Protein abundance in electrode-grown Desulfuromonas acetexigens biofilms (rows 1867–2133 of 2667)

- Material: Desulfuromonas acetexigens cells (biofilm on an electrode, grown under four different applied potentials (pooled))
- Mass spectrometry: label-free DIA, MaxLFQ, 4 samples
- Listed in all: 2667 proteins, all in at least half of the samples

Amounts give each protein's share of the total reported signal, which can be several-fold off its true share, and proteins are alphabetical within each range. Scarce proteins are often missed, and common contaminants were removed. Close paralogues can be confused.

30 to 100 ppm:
gene,accession,protein name
deoC,A0A550J8W3,Deoxyribose-phosphate aldolase
FL622_00590,A0A550JKG8,UPF0313 protein FL622_00590
FL622_02265,A0A550JLD0,Lipoprotein
FL622_02420,A0A550JLH1,Uncharacterized protein
FL622_03070,A0A550JIP6,Magnesium transporter MgtE intracellular domain-containing protein
FL622_03275,A0A550JIT7,Histone deacetylase family protein
FL622_03490,A0A550JIW7,GGDEF domain-containing protein
FL622_05040,A0A550JH78,Type I restriction enzyme endonuclease subunit
FL622_05590,A0A550JHG6,Phage tail protein I
FL622_08015,A0A550JET5,Sigma-54-dependent Fis family transcriptional regulator
FL622_08920,A0A550JFC7,Type II toxin-antitoxin system RelE/ParE family toxin
FL622_10420,A0A550JB76,Cytochrome C
FL622_10840,A0A550JBE5,Diguanylate cyclase
FL622_11115,A0A550JBP8,RES domain-containing protein
FL622_12145,A0A550J8T4,Uncharacterized protein
FL622_14825,A0A550J6V8,RNA methyltransferase
FL622_14910,A0A550J739,Cytochrome c
FL622_15860,A0A550J5V3,CoB--CoM heterodisulfide reductase iron-sulfur subunit A family protein
FL622_16185,A0A550J5L5,YifB family Mg chelatase-like AAA ATPase
grxC,A0A550JJ02,Glutaredoxin
recR,A0A550JBJ6,Recombination protein RecR
rsmG,A0A550J5I1,Ribosomal RNA small subunit methyltransferase G
vapC,A0A550JJI5,Ribonuclease VapC

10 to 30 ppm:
gene,accession,protein
acpP,A0A550JFA5,Acyl carrier protein
bioA,A0A550JLR7,Adenosylmethionine-8-amino-7-oxononanoate aminotransferase
cas5c,A0A550JKG0,pre-crRNA processing endonuclease
cmoA,A0A550JF78,Carboxy-S-adenosyl-L-methionine synthase
cobD,A0A550JIX9,Cobalamin biosynthesis protein CobD
corA,A0A550J9E8,Magnesium transport protein CorA
deoB,A0A550J8V6,Phosphopentomutase
FL622_00280,A0A550JKB0,Fic family protein
FL622_00410,A0A550JKE2,S8 family serine peptidase
FL622_00480,A0A550JKF0,Redoxin domain-containing protein
FL622_00520,A0A550JKF3,Bro-N domain-containing protein
FL622_00740,A0A550JKL2,ATP-binding protein
FL622_00805,A0A550JKN4,Type II secretion system protein GspE N-terminal domain-containing protein
FL622_00810,A0A550JKK9,ABC transporter permease
FL622_00955,A0A550JKN9,Bacteriohemerythrin
FL622_01055,A0A550JKU8,CBS domain-containing protein
FL622_01320,A0A550JKW2,NolW-like domain-containing protein
FL622_01375,A0A550JKW4,Class II aldolase/adducin family protein
FL622_01470,A0A550JKY3,indole-3-glycerol-phosphate synthase
FL622_01480,A0A550JKY7,Type II toxin-antitoxin system RelE/ParE family toxin
FL622_01585,A0A550JL15,Cupin domain-containing protein
FL622_01725,A0A550JL49,Uncharacterized protein
FL622_01740,A0A550JL32,Acetoin utilization protein AcuC
FL622_01785,A0A550JL37,PaaI family thioesterase
FL622_01840,A0A550JL65,Methyltransferase domain-containing protein
FL622_01955,A0A550JL96,Radical SAM protein
FL622_01980,A0A550JL92,Uncharacterized protein
FL622_02150,A0A550JLB0,Class I SAM-dependent RNA methyltransferase
FL622_02170,A0A550JLC0,DNA polymerase III subunit chi
FL622_02300,A0A550JLE5,Alpha/beta hydrolase
FL622_02395,A0A550JLF4,SAM-dependent methyltransferase
FL622_02580,A0A550JLJ0,PTS sugar transporter subunit IIA
FL622_02665,A0A550JLM3,Efflux RND transporter permease subunit
FL622_02745,A0A550JLN1,Tetratricopeptide repeat protein
FL622_03475,A0A550JJM3,DUF1016 domain-containing protein
FL622_03595,A0A550JIY4,CoA pyrophosphatase
FL622_04030,A0A550JJ78,HNH endonuclease
FL622_04145,A0A550JJA4,Cytochrome B5
FL622_04170,A0A550JJ90,PIN domain-containing protein
FL622_04175,A0A550JJB2,AbrB/MazE/SpoVT family DNA-binding domain-containing protein
FL622_04195,A0A550JJB4,Cytochrome c biogenesis protein ResB
FL622_04485,A0A550JJF9,AAA family ATPase
FL622_04490,A0A550JJM0,DUF3473 domain-containing protein
FL622_04505,A0A550JJF1,TIGR03087 family PEP-CTERM/XrtA system glycosyltransferase
FL622_04565,A0A550JJH8,Uncharacterized protein
FL622_04870,A0A550JH31,Amidohydrolase family protein
FL622_05045,A0A550JH77,Transcriptional regulator
FL622_05065,A0A550JHA8,MFS transporter
FL622_05190,A0A550JHY5,DAHP synthase ferredoxin-like domain-containing protein
FL622_05355,A0A550JHC2,Antitoxin
FL622_05365,A0A550JHB9,Peptidase M17 leucyl aminopeptidase N-terminal domain-containing protein
FL622_05525,A0A550JHG7,DNA 3'-5' helicase
FL622_05530,A0A550JHF6,PD-(D/E)XK nuclease family protein
FL622_05600,A0A550JHG8,Putative baseplate assembly protein
FL622_05700,A0A550JHI6,LysR family transcriptional regulator
FL622_05915,A0A550JHY1,Decaprenyl-phosphate phosphoribosyltransferase
FL622_05970,A0A550JHQ9,GxxExxY protein
FL622_06005,A0A550JHP5,DUF86 domain-containing protein
FL622_06055,A0A550JHQ3,Protein kinase domain-containing protein
FL622_06285,A0A550JHU7,histidine kinase
FL622_06320,A0A550JHT5,Uncharacterized protein
FL622_06445,A0A550JG79,LexA family transcriptional regulator
FL622_06525,A0A550JGA1,Type II toxin-antitoxin system PemK/MazF family toxin
FL622_06720,A0A550JGD9,Tautomerase
FL622_06770,A0A550JGE6,Winged helix-turn-helix transcriptional regulator
FL622_06815,A0A550JGF7,OmpA family protein
FL622_06850,A0A550JGF5,DUF3300 domain-containing protein
FL622_06880,A0A550JGF3,DUF1295 domain-containing protein
FL622_07050,A0A550JGJ0,DUF4124 domain-containing protein
FL622_07055,A0A550JGI9,ABC transporter substrate-binding protein
FL622_07060,A0A550JGK4,histidine kinase
FL622_07075,A0A550JH16,Citrate synthase (unknown stereospecificity)
FL622_07090,A0A550JH22,Lrp/AsnC family transcriptional regulator
FL622_07245,A0A550JGM9,Radical SAM protein
FL622_07390,A0A550JGS5,Rrf2 family transcriptional regulator
FL622_07455,A0A550JGR0,Hydrogenase
FL622_07475,A0A550JGU5,Chemotaxis protein
FL622_07520,A0A550JGS3,Protein MgtC
FL622_07575,A0A550JGW3,PRTRC system protein E
FL622_07700,A0A550JGZ8,Prepilin-type N-terminal cleavage/methylation domain-containing protein
FL622_07765,A0A550JGX0,Response regulator
FL622_07855,A0A550JH19,dTTP/UTP pyrophosphatase
FL622_07900,A0A550JH12,histidine kinase
FL622_07905,A0A550JH24,Sigma-54-dependent Fis family transcriptional regulator
FL622_08005,A0A550JET4,DUF3999 domain-containing protein
FL622_08030,A0A550JEY1,Radical SAM protein
FL622_08050,A0A550JEX3,AbrB/MazE/SpoVT family DNA-binding domain-containing protein
FL622_08075,A0A550JEY8,OmpA family protein
FL622_08210,A0A550JF00,HAMP domain-containing protein
FL622_08280,A0A550JEY0,HEPN domain-containing protein
FL622_08285,A0A550JF12,Nucleotidyltransferase domain-containing protein
FL622_08330,A0A550JEY9,HIT family protein
FL622_08365,A0A550JF05,precorrin-2 dehydrogenase
FL622_08460,A0A550JF35,Outer membrane beta-barrel protein
FL622_08530,A0A550JF38,ABC transporter ATP-binding protein
FL622_08560,A0A550JFM3,Lysophospholipid acyltransferase family protein
FL622_08695,A0A550JF83,Addiction module toxin RelE
FL622_08715,A0A550JF84,HEPN domain-containing protein
FL622_08785,A0A550JFB2,Phenylacetate--CoA ligase family protein
FL622_08810,A0A550JFA6,DUF3261 domain-containing protein
FL622_08825,A0A550JFA9,Beta-ketoacyl-[acyl-carrier-protein] synthase family protein
FL622_08830,A0A550JFB3,Beta-ketoacyl synthase
FL622_08860,A0A550JFB5,Radical SAM protein
FL622_08895,A0A550JFB0,PIN domain-containing protein
FL622_08905,A0A550JFC3,histidine kinase
FL622_08910,A0A550JFB1,Sigma-54-dependent Fis family transcriptional regulator
FL622_08935,A0A550JFD7,Type II toxin-antitoxin system RelE/ParE family toxin
FL622_08960,A0A550JFC4,RING-type E3 ubiquitin transferase
FL622_09155,A0A550JFJ1,TatD family deoxyribonuclease
FL622_09295,A0A550JFJ9,PpiC domain-containing protein
FL622_09325,A0A550JFJ5,ArsR family transcriptional regulator
FL622_09330,A0A550JFJ7,SLC13 family permease
FL622_09370,A0A550JCY4,Na/Pi cotransporter family protein
FL622_09380,A0A550JD11,histidine kinase
FL622_09395,A0A550JD58,histidine kinase
FL622_09405,A0A550JCY9,Uncharacterized protein
FL622_09465,A0A550JD59,histidine kinase
FL622_09475,A0A550JD07,histidine kinase
FL622_09505,A0A550JD10,DUF4197 domain-containing protein
FL622_09595,A0A550JD84,histidine kinase
FL622_09740,A0A550JDA5,Acyloxyacyl hydrolase
FL622_09850,A0A550JDB7,Helix-turn-helix domain-containing protein
FL622_09920,A0A550JDD6,DUF362 domain-containing protein
FL622_10010,A0A550JDE2,Putative addiction module antidote protein
FL622_10020,A0A550JDF8,HAD family hydrolase
FL622_10125,A0A550JDH5,histidine kinase
FL622_10250,A0A550JDI5,DUF3467 domain-containing protein
FL622_10255,A0A550JDL0,4Fe-4S binding protein
FL622_10270,A0A550JDI9,Cytochrome c-552/DMSO reductase-like haem-binding domain-containing protein
FL622_10340,A0A550JDK1,Nucleotidyl transferase AbiEii/AbiGii toxin family protein
FL622_10360,A0A550JBA0,histidine kinase
FL622_10380,A0A550JB65,TetR/AcrR family transcriptional regulator
FL622_10465,A0A550JBJ3,histidine kinase
FL622_10630,A0A550JBE9,DUF4433 domain-containing protein
FL622_10690,A0A550JBD2,DUF2141 domain-containing protein
FL622_10745,A0A550JC49,AraC family transcriptional regulator
FL622_10860,A0A550JBQ8,TolC family protein
FL622_10920,A0A550JBG9,histidine kinase
FL622_10975,A0A550JBI1,JAB domain-containing protein
FL622_11150,A0A550JBK7,Formylmethanofuran dehydrogenase
FL622_11290,A0A550JC40,Iron-sulfur cluster assembly scaffold protein
FL622_11360,A0A550JAZ7,LysR family transcriptional regulator
FL622_11410,A0A550JAJ4,PQQ-binding-like beta-propeller repeat protein
FL622_11500,A0A550JAV1,PilZ domain-containing protein
FL622_11520,A0A550JAN0,KamA family radical SAM protein
FL622_11545,A0A550JB68,Peptide chain release factor-like protein
FL622_11600,A0A550JAR8,Virulence RhuM family protein
FL622_11610,A0A550JAW4,Virulence RhuM family protein
FL622_11720,A0A550JAZ0,Transporter
FL622_11785,A0A550JAY7,Toll/interleukin-1 receptor domain-containing protein
FL622_11915,A0A550JAQ6,4Fe-4S dicluster domain-containing protein
FL622_12065,A0A550JAV2,5-formyltetrahydrofolate cyclo-ligase
FL622_12075,A0A550JAS7,Cell division protein ZapB
FL622_12110,A0A550JAV5,Uncharacterized protein
FL622_12115,A0A550JAW1,histidine kinase
FL622_12125,A0A550JAT6,Uncharacterized protein
FL622_12225,A0A550J981,CheW-like domain-containing protein
FL622_12240,A0A550J8V4,DUF2914 domain-containing protein
FL622_12295,A0A550J8W5,DUF1156 domain-containing protein
FL622_12315,A0A550J8X3,Formylglycine-generating enzyme family protein
FL622_12435,A0A550J9B6,Transcriptional regulator
FL622_12480,A0A550J947,KAP NTPase domain-containing protein
FL622_12650,A0A550J9F9,DUF104 domain-containing protein
FL622_12755,A0A550J9H5,Uncharacterized protein
FL622_12775,A0A550J9A5,Glycosyltransferase family 4 protein
FL622_12785,A0A550J970,Glycosyltransferase RgtA/B/C/D-like domain-containing protein
FL622_12790,A0A550J967,Glycosyltransferase family 2 protein
FL622_12800,A0A550J9B4,Cytochrome c3 family protein
FL622_12900,A0A550J986,CopG family transcriptional regulator
FL622_12925,A0A550J887,Sigma-54-dependent Fis family transcriptional regulator
FL622_12930,A0A550J8U4,histidine kinase
FL622_12955,A0A550J8J4,Winged helix-turn-helix transcriptional regulator
FL622_13065,A0A550J8M1,Prepilin-type N-terminal cleavage/methylation domain-containing protein
FL622_13590,A0A550J7U0,Molybdopterin molybdenumtransferase
FL622_13670,A0A550J7V2,NAD(P)/FAD-dependent oxidoreductase
FL622_13725,A0A550J7W6,Cytotoxic translational repressor of toxin-antitoxin stability system
FL622_13765,A0A550J7Y4,Uncharacterized protein
FL622_13780,A0A550J7Y2,DUF4935 domain-containing protein
FL622_13910,A0A550J802,CBS domain-containing protein
FL622_13990,A0A550J785,ArsR family transcriptional regulator
FL622_14095,A0A550J799,Type 1 glutamine amidotransferase domain-containing protein
FL622_14120,A0A550J7A6,WYL domain-containing protein
FL622_14205,A0A550J7C0,Helix-turn-helix transcriptional regulator
FL622_14580,A0A550J6N7,Tetratricopeptide repeat protein
FL622_14610,A0A550J6R8,histidine kinase
FL622_14660,A0A550J6R1,RecQ family ATP-dependent DNA helicase
FL622_14675,A0A550J797,VWA-like domain-containing protein
FL622_14790,A0A550J6U6,Response regulator
FL622_14865,A0A550J777,CoA pyrophosphatase
FL622_14965,A0A550J6D2,"ATP-dependent exonuclease SbcCD, C subunit-like protein"
FL622_15080,A0A550J6Q4,ABC transporter ATP-binding protein
FL622_15090,A0A550J6G1,ABC transporter permease
FL622_15180,A0A550J6F7,histidine kinase
FL622_15380,A0A550J6D8,NAD-dependent deacetylase
FL622_15460,A0A550J648,Right-handed parallel beta-helix repeat-containing protein
FL622_15470,A0A550J636,"Ribbon-helix-helix protein, CopG family"
FL622_15500,A0A550J685,DUF2520 domain-containing protein
FL622_15570,A0A550J628,CHASE2 domain-containing protein
FL622_15850,A0A550J5V4,4Fe-4S dicluster domain-containing protein
FL622_15870,A0A550J5Y9,Fe-S oxidoreductase
FL622_15875,A0A550J5T3,Heterodisulfide reductase subunit A
FL622_15885,A0A550J5X6,Putative mRNA interferase YoeB
FL622_16130,A0A550J5K6,Monovalent cation/H+ antiporter subunit D family protein
FL622_16195,A0A550J5P0,Type II toxin-antitoxin system HipA family toxin
FL622_16330,A0A550J594,Glucose 1-dehydrogenase
FL622_16350,A0A550J5E0,4-vinyl reductase
FL622_16440,A0A550J5A9,Phosphate/phosphite/phosphonate ABC transporter substrate-binding protein
FL622_16460,A0A550J4Z7,DUF1819 family protein
FL622_16475,A0A550J523,DNA ligase
FL622_16710,A0A550J3T4,TetR/AcrR family transcriptional regulator
FL622_16785,A0A550J3T3,Response regulator
FL622_16885,A0A550J3R9,Type II toxin-antitoxin system ParD family antitoxin
flgH,A0A550JIT5,Flagellar L-ring protein
flhA,A0A550JIP8,Flagellar biosynthesis protein FlhA
holB,A0A550JL62,DNA polymerase III subunit delta'
hybB,A0A550JGV0,Ni/Fe-hydrogenase cytochrome b subunit
mazG,A0A550JHF2,Nucleoside triphosphate pyrophosphohydrolase
mnmA,A0A550JLB1,tRNA-specific 2-thiouridylase MnmA
moaA,A0A550J544,"GTP 3',8-cyclase"
mobA,A0A550JJP5,Molybdenum cofactor guanylyltransferase
mrdA,A0A550JB14,Penicillin-binding protein 2
msrA,A0A550JDC0,Peptide methionine sulfoxide reductase MsrA
murJ,A0A550JKT5,Probable lipid II flippase MurJ
mutY,A0A550JBQ5,Adenine DNA glycosylase
nfo,A0A550JF28,Probable endonuclease 4
nth,A0A550J5H4,Endonuclease III
pglZ,A0A550J4Z1,BREX-3 system phosphatase PglZ
prmC,A0A550JJ37,Release factor glutamine methyltransferase
prsK,A0A550JJL8,histidine kinase
queE,A0A550JL18,7-carboxy-7-deazaguanine synthase
rlmH,A0A550J8B0,Ribosomal RNA large subunit methyltransferase H
rtcB,A0A550J527,tRNA-splicing ligase RtcB
ruvC,A0A550JDG5,Crossover junction endodeoxyribonuclease RuvC
scpB,A0A550JKS5,SMC-Scp complex subunit ScpB
selD,A0A550J6P3,"Selenide, water dikinase"
sfsA,A0A550J924,Sugar fermentation stimulation protein homolog
smpB,A0A550JH64,SsrA-binding protein
surE,A0A550JKX3,5'-nucleotidase SurE
trmB,A0A550J618,tRNA (guanine-N(7)-)-methyltransferase
trmD,A0A550J6V5,tRNA (guanine-N(1)-)-methyltransferase
trpF,A0A550JL09,N-(5'-phosphoribosyl)anthranilate isomerase
truB,A0A550JLI2,tRNA pseudouridine synthase B
uvrB,A0A550JBK1,UvrABC system protein B
yjjJ,A0A550J3Z1,Type II toxin-antitoxin system HipA family toxin YjjJ